**Trypanosoma cruzi TCDM_14108, Arf-GAP domain-containing protein**

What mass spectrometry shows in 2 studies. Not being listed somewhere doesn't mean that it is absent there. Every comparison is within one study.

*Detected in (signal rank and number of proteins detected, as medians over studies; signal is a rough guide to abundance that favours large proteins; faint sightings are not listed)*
cultured cells (Trypanosoma cruzi with Rattus norvegicus) — rank 960 of 3100 (1 study)
cultured cells — rank 1800 of 3500 (2 studies)

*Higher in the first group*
Trypanosoma cruzi Sylvio X10 metacyclic trypomastigotes purified from culture vs Trypanosoma cruzi Sylvio X10 epimastigotes from axenic culture | metacyclic trypomastigotes vs epimastigotes | 1.8-fold (n=4)
Trypanosoma cruzi Sylvio X10 amastigotes purified from infected H9-C2 cardiomyocyte cultures vs Trypanosoma cruzi Sylvio X10 epimastigotes from axenic culture | amastigotes vs epimastigotes | 4.8-fold (n=4)
Trypanosoma cruzi Sylvio X10 cell culture-derived trypomastigotes from infected H9-C2 cardiomyocyte cultures vs Trypanosoma cruzi Sylvio X10 epimastigotes from axenic culture | cell-derived trypomastigotes vs epimastigotes | 4.3-fold (n=4)